**TRPT1 (tRNA 2'-phosphotransferase 1) in Homo sapiens**

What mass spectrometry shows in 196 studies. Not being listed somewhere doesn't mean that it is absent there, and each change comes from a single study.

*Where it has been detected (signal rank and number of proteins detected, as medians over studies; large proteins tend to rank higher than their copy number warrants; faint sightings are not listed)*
cancer cell lines	#1900 of 7300 (1 study)
SEM cells	#2000 of 8100 (1 study)
prostate tumor orthograft (Homo sapiens with Mus musculus)	#1500 of 3000 (1 study)
NCI-H660 cells	#2900 of 9500 (1 study)
prostate cancer cells	#3300 of 9600 (1 study)
COR-L24 cells	#3300 of 8500 (1 study)
skeletal muscle	#2500 of 4700 (3 studies, 2200 to 2700)
OPM-2 cells	#3400 of 8100 (1 study)
OV81.2 cells	#3200 of 7200 (1 study)
SK-N-BE(2) cells	#3400 of 7600 (1 study)
MCF7 and T47D cells	#3400 of 7400 (1 study)
SW1463 cells	#3600 of 8600 (1 study)
TT cells	#3600 of 8100 (1 study)
HMC3 cells	#3600 of 8100 (2 studies, 3000 to 4200)
RPE-1 cells	#2700 of 4600 (1 study)
renal proximal tubular epithelial cells (Homo sapiens with BK polyomavirus)	#3500 of 7500 (1 study)
LNCaP AI cells	#3300 of 6700 (1 study)
renal proximal tubular epithelial cells	#3600 of 7500 (1 study)
induced pluripotent stem cells	#3700 of 7900 (8 studies, middle half 3100 to 4500)
soleus muscle	#2500 of 3600 (1 study)
RPMI-8226 cells	#3300 of 6200 (2 studies, 2500 to 4100)
iPSC-derived cardiomyocytes	#3400 of 6500 (3 studies, 2700 to 3700)
SW480 cells	#3900 of 8800 (2 studies, 3600 to 4200)
Ramos cells	#3500 of 6800 (1 study)
T-ALL cells	#3700 of 7500 (1 study)
iPSC-derived endothelial cells	#3600 of 6700 (1 study)
T-REx-293 cells	#4200 of 8900 (1 study)
VCaP cells	#3500 of 6300 (2 studies, 3200 to 3700)
Ishikawa cells	#3700 of 6800 (1 study)
left ventricle	#3700 of 6700 (2 studies, 3000 to 4500)
Jurkat cells	#4100 of 8000 (4 studies, 2500 to 5300)
colorectal cancer organoids	#3600 of 6200 (1 study)
LP-1 cells	#4200 of 8100 (1 study)
NCI-H929 cells	#4300 of 8500 (1 study)
JJN-3 cells	#4300 of 8400 (1 study)
HT-29 cells	#4500 of 9100 (3 studies, 3700 to 4900)
bone marrow plasma cells	#3300 of 4900 (2 studies, 2500 to 4100)
A2780 cells	#4100 of 7600 (2 studies, 3600 to 4600)
intestinal organoid monolayers (Homo sapiens with microbial community)	#3800 of 6300 (1 study)
iPSC-derived neurons	#4300 of 8100 (3 studies, 2400 to 4900)
mammary xenograft tumor (Homo sapiens with Mus musculus)	#4300 of 8300 (1 study)
iPSC-derived dopaminergic neurons	#4500 of 8800 (1 study)
MFM223 and MDA-MB-231 cells	#4000 of 6900 (1 study)
pancreas	#3800 of 6200 (1 study)
T47D cells	#3900 of 6400 (2 studies, 3500 to 4200)
iPSC-derived macrophages	#4700 of 9100 (1 study)
NCI-H292 cells	#3800 of 6000 (1 study)
QBI-293 cells	#4100 of 7000 (1 study)
JeKo-1 cells	#3700 of 5500 (1 study)
glioblastoma cells	#4200 of 7200 (3 studies, 3600 to 4300)
double-positive cells	#3800 of 5800 (1 study)
RC-K8 cells	#4400 of 7800 (1 study)
organotypic epidermis	#4100 of 6700 (1 study)
EBC-1 cells	#4200 of 7100 (1 study)
embryoid bodies	#4300 of 7200 (1 study)
U2OS cells	#4700 of 8700 (3 studies, 3600 to 5600)
embryonic stem cells	#4900 of 9200 (2 studies, 3800 to 5900)
OVCAR-8 cells	#3900 of 6000 (1 study)
iPSC-derived astrocytes	#4200 of 6800 (2 studies, 4100 to 4300)
Hep3B2.1-7 cells	#4100 of 6600 (1 study)
MV4-11 cells	#4700 of 8400 (2 studies, 3700 to 5700)
blood outgrowth endothelial cells	#4700 of 8300 (1 study)
intestinal organoid monolayers	#4100 of 6300 (1 study)
CD4+ T cells	#4600 of 7700 (2 studies, 3900 to 5300)
breast tumor	#4200 of 6700 (1 study)
neurons	#3900 of 5800 (1 study)
heart left ventricle	#4300 of 6800 (2 studies, 3400 to 5200)
cerebral organoids	#4400 of 7200 (2 studies)
cardiac endothelial cells	#4800 of 8400 (1 study)
leukemic stem/progenitor cells	#4600 of 7800 (1 study)
MOLT-4 cells	#4100 of 6100 (1 study)
mobilized peripheral blood CD34+ cells	#4800 of 8300 (1 study)
HEK293T cells	#4500 of 7200 (2 studies, 4000 to 4900)
MM.1S cells	#4600 of 7600 (2 studies, 4000 to 5200)
iPSC-derived neuronal cells	#4600 of 7600 (1 study)
kidney cortex	#4200 of 6200 (1 study)
BT-474 cells	#4700 of 8000 (2 studies, 3700 to 5800)
skin organoid epidermis	#4500 of 7100 (1 study)
pancreatic neuroendocrine neoplasm	#4500 of 7000 (1 study)
neural progenitor cells	#4300 of 6500 (2 studies, 3800 to 4800)
urothelial cells (Homo sapiens with BK polyomavirus)	#4700 of 7500 (1 study)
AML cells	#4400 of 6600 (1 study)
WM239A cells	#4500 of 7100 (1 study)
HUVEC	#5000 of 8500 (3 studies, 3900 to 6100)
HEK293 cells	#4800 of 7700 (3 studies, 4500 to 5200)
jejunal enteroids	#4400 of 6700 (1 study)
HepG2 cells	#4900 of 8200 (2 studies, 4100 to 5800)
urothelial cells	#4700 of 7500 (1 study)
SNU-423 cells	#4500 of 6600 (1 study)
Merkel cell carcinoma xenograft tumor (Homo sapiens with Mus musculus)	#5700 of 11000 (1 study)
SU.86.86 cells	#4900 of 7900 (1 study)
colon organoids	#4800 of 7500 (1 study)
MDA-MB-231 cells	#5400 of 9500 (2 studies, 5200 to 5600)
hESC-derived organoids	#4700 of 7200 (1 study)
articular chondrocytes	#4800 of 7200 (1 study)
foreskin fibroblasts	#4800 of 7200 (1 study)
Calu-3 cells (Homo sapiens with Severe acute respiratory syndrome coronavirus 2)	#4800 of 7400 (1 study)
MelJuSo cells	#4600 of 6700 (1 study)
liver endothelial cells	#5200 of 8400 (1 study)
OECM-1 cells	#4600 of 6700 (1 study)
lung endothelial cells	#5200 of 8500 (1 study)
A549 cells	#5000 of 8000 (8 studies, middle half 4500 to 5300)
PANC-1 cells	#5100 of 8200 (2 studies, 4800 to 5400)
MCF-7 cells	#5000 of 7800 (7 studies, 3700 to 5900)
MDA-MB-468 cells	#4600 of 6700 (3 studies, 2500 to 5000)
kidney endothelial cells	#5200 of 8500 (1 study)
A375 cells	#5200 of 8100 (3 studies, 4700 to 6200)
medulloblastoma	#5200 of 8200 (1 study)
liver	#5000 of 7500 (2 studies, 4600 to 5300)
HCT116 cells	#5300 of 8500 (2 studies, 4300 to 6300)
SK-MEL-147 cells	#5100 of 8000 (1 study)
H441 cells	#5100 of 7700 (2 studies, 4700 to 5400)
kidney tubular epithelial cells	#5500 of 9200 (1 study)
KCNR cells	#5400 of 8700 (1 study)
medulloblastoma tumor	#5200 of 8300 (1 study)
LS1034 cells	#5100 of 7900 (1 study)
MD55A3 cells	#5100 of 7700 (1 study)
HAP1 cells	#5000 of 7600 (5 studies, 4700 to 5700)
brain endothelial cells	#5300 of 8500 (1 study)
ovarian tumor	#5500 of 8900 (1 study)
K562 cells	#5100 of 7700 (4 studies, 4500 to 5300)
HMy2.C1R cells	#5100 of 7700 (1 study)
MIA PaCa-2 cells	#5500 of 8600 (1 study)
trophectoderm-like cells	#5500 of 8600 (1 study)
Mast97 cells	#5500 of 8700 (1 study)
ARPE-19 cells	#5400 of 8300 (1 study)
MAST109 cells	#5500 of 8700 (1 study)
SH-SY5Y cells	#5500 of 8700 (7 studies, 3500 to 6300)
A-498 cells	#5200 of 7400 (1 study)
LPS141 cells	#5500 of 8200 (1 study)
aortic endothelial cells	#5600 of 8600 (1 study)
valve interstitial cells	#5300 of 7600 (1 study)
D283 Med cells	#5900 of 9600 (1 study)
colorectal tumor	#6100 of 10000 (1 study)
LS180 cells	#6400 of 11000 (1 study)
endothelial colony forming cells	#5600 of 8300 (1 study)
KYSE-270 cells	#5700 of 8300 (1 study)
Huh7 cells	#5900 of 9000 (2 studies, 5700 to 6200)
A549 cells (Homo sapiens with Influenza A virus)	#5900 of 8600 (1 study)
IMR-90 cells	#5900 of 8500 (1 study)
DLD-1 cells	#6400 of 9300 (2 studies, 6100 to 6600)

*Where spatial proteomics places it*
nucleus/chromatin	U2OS cells
nucleus	HEK293 cells
ribosome	SGBS adipocytes

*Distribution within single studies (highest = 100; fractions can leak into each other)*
SK-BR-3 cells 100, HCC70 cells 80, MCF7 cells 76, HCC1569 cells 69, down to HCC1954 cells 56
HCC1419 cells 100, T47D cells 99, SUM149PT cells 81, CAL-51 cells 75, down to MDA-MB-157 cells 49
COR-L24 cells 100, TT cells 78, SU.86.86 cells 32, KYSE-270 cells 20

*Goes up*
cultured human cells (FamC set) | Torin vs DMSO | 1.4-fold (n=4)
human HCC827 lung adenocarcinoma cells | gefitinib-resistant HCC827/GR vs parental HCC827 | 1.7-fold (n=3)
human HEK293T cells | chronic heat stress 39 °C for 4 days vs 37 °C, wild type | 1.5-fold (n=3)
human HEK293T cells | NDUFA8 knockout vs wild type | 1.9-fold (n=3)
CD34-positive hematopoietic stem cells from mobilized peripheral blood of healthy donors, expanded in vitro | 14 days on 3D PDMS scaffolds vs day 0 | 1.5-fold (n=4)
human HL-60 clone 15 cells | sodium butyrate plus IL-5 (5 days) vs undifferentiated | 2.1-fold (n=4)
human induced pluripotent stem cells 201B7 vs human dermal fibroblasts HDF1388 in culture | iPSC 201B7 vs parental dermal fibroblasts | 2-fold (n=3)
immortalized human KM155C25 skeletal muscle satellite cells | differentiation day 3 (72 h) vs proliferating myoblasts (day -1) | 1.4-fold (n=3)
immortalized human KM155C25 skeletal muscle satellite cells | differentiation day 4 (96 h) vs proliferating myoblasts (day -1) | 1.3-fold (n=3)
human LNCaP cells grown in charcoal-stripped serum medium | 10 nM R1881 vs ethanol vehicle | 1.8-fold (n=3)
human MCF7 breast cancer cells | long-term estrogen-deprived (LTED) cells in their own estrogen-free medium vs parental cells in normal medium | 1.6-fold (n=3)
primary proximal tubular epithelial cells cultured from human kidney | hypoxia (1% O2, 24 h) vs normoxia (20% O2, 24 h) | 1.4-fold (n=3)
human SH-SY5Y neuroblastoma cells | retinoic acid (7 days) vs vehicle | quantified only in RA 7 d (n=3)
human SH-SY5Y neuroblastoma cells | retinoic acid then retinoic acid plus TPA in 10% FBS for 6 days vs undifferentiated | 2.1-fold (n=3)
human VCaP prostate cancer cells after 2 days in hormone-deprived medium | 1 nM R1881 for 28 h vs DMSO | 1.7-fold (n=3)

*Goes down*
primary B cells isolated from human peripheral blood and cultured | EBV infection (2 days) vs uninfected | 1.6-fold (n=3)
primary B cells isolated from human peripheral blood and cultured | EBV infection (4 days) vs uninfected | 1.9-fold (n=3)
primary B cells isolated from human peripheral blood and cultured | EBV infection (7 days) vs uninfected | 1.7-fold (n=3)
10-week cortical organoids differentiated from human induced pluripotent stem cells vs human induced pluripotent stem cells (UCLiOO017-A-1 line) | cortical organoids (IDMA medium) vs undifferentiated iPSCs | quantified only in iPSC (n=3)
human neural stem cells differentiated in culture for 14 days vs human neural stem cells in culture | 14 days of differentiation (PBS) vs undifferentiated | 1.6-fold (n=3)
human HCT-116 colon cancer cells | CB039 (24 h) vs DMSO | 2-fold (n=4)
human HCT-116 colon cancer cells | CB093 (24 h) vs DMSO | 1.8-fold (n=4)
human HCT116 cells | indisulam (24 h) vs DMSO | 2.1-fold (n=6)
human HMC3 microglial cells | narciclasine (24 h) vs DMSO | 1.7-fold (n=3)
human HMC3 microglial cells | Torin2 (24 h) vs DMSO | 1.6-fold (n=3)
proliferative early-passage human IMR90 lung fibroblasts | DMAG-17 (3 days) vs untreated | 2-fold (n=3)
human KOLF2.1J iPSCs differentiated into neurons in culture | day 7 of neuronal differentiation vs undifferentiated iPSCs | 1.6-fold (n=5)
human KOLF2.1J iPSCs differentiated into neurons in culture | day 10 of neuronal differentiation vs undifferentiated iPSCs | 1.9-fold (n=5)
human KOLF2.1J iPSCs differentiated into neurons in culture | day 14 of neuronal differentiation vs undifferentiated iPSCs | 2.3-fold (n=5)
human KOLF2.1J iPSCs differentiated into neurons in culture | day 21 of neuronal differentiation vs undifferentiated iPSCs | 2-fold (n=5)
human KOLF2.1J iPSCs differentiated into neurons in culture | day 28 of neuronal differentiation vs undifferentiated iPSCs | 2.8-fold (n=5)
human Ff-I01 iPSCs differentiated into hepatocyte-like cells in 2D culture | day 13 of differentiation vs day 0 iPSCs | 1.6-fold (n=3)
human Ff-I01 iPSCs differentiated into hepatocyte-like cells in 2D culture | day 21 of differentiation vs day 0 iPSCs | 1.7-fold (n=3)
human jejunal enteroids derived from adult stem cells | apical-out suspension culture vs Matrigel culture, both in differentiation medium for 6 days | 2.3-fold (n=4)
formalin-fixed paraffin-embedded liver tissue from patients with hepatocellular carcinoma | lymphocyte-rich hepatocellular carcinoma vs adjacent normal tissue | 2.6-fold (n=13)
human MDA-MB-231 breast cancer cells | WEHI-092 (10 µM, 24 h) vs DMSO | 1.6-fold (n=4)
human SK-MEL-2 melanoma cells | CDS2 knockout vs control sgRNA | 1.7-fold (n=4)
human SK-N-BE2 neuroblastoma cells | VZV infection (22 h) vs uninfected | quantified only in uninfected (n=4)
human SK-N-BE2 neuroblastoma cells | VZV infection (30 h) vs uninfected | quantified only in uninfected (n=4)
human naive pluripotent stem cells differentiated in 2D culture toward trophectoderm | 2% DMSO vs N2B27 medium without DMSO | 1.5-fold
human U251 glioblastoma cells under continuous temozolomide treatment | temozolomide for 6 days vs untreated | 1.7-fold (n=5)
human WERI-RB1 retinoblastoma cells | etoposide-resistant WERI-ETOR vs parental WERI-RB1 | 1.7-fold (n=5)

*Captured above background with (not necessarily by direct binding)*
streptavidin bead pull-downs from lysates of differentiated human KM571 muscle cells | LNA phosphorothioate SSO pull-down vs beads alone | quantified only in LNA SSO (n=3)
streptavidin bead pull-downs from lysates of differentiated human KM571 muscle cells | 2'MOE phosphorothioate SSO pull-down vs beads alone | quantified only in 2'MOE SSO (n=3)
streptavidin bead pull-downs from lysates of differentiated human KM571 muscle cells | tcDNA TSB-C1 pull-down vs beads alone | quantified only in tcDNA TSB-C1 (n=3)
streptavidin bead pull-downs from lysates of differentiated human KM571 muscle cells | tcDNA TSB-T3 pull-down vs beads alone | quantified only in tcDNA TSB-T3 (n=3)
nucleic acid affinity pull-downs from lysates of human THP-1 cells | 5' cap0 dsRNA vs 5' hydroxyl dsRNA | quantified only in dsRNA-CAP0 (n=4)

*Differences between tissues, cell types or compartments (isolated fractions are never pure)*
Homo sapiens | foreskin fibroblasts vs HS980 embryonic stem cells | 1.5-fold lower (n=3)
Homo sapiens | HT-29 cells vs iPSCs | 1.9-fold higher (n=3)
human neural stem cells | nucleus vs whole cell input | 1.7-fold higher (n=4)
human neural stem cells | nucleus vs cytosol | 1.7-fold higher (n=4)
Homo sapiens | PC3 vs 22RV1 cells, both vehicle controls in full medium | 4.9-fold lower (n=2)

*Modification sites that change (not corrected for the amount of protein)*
S240 phosphorylation (Q86TN4): human 5637 bladder cancer cells | hypoxia and glucose deprivation vs normoxia and glucose-replete | 1.8-fold lower (n=3)
S240 phosphorylation (Q86TN4): human OVCAR5 ovarian cancer cells | cisplatin for 24 h vs untreated, V5 control cells | 1.7-fold higher (n=4)
S240 phosphorylation (Q86TN4): human T24 bladder cancer cells | hypoxia and glucose deprivation vs normoxia and glucose-replete | 2.1-fold lower (n=3)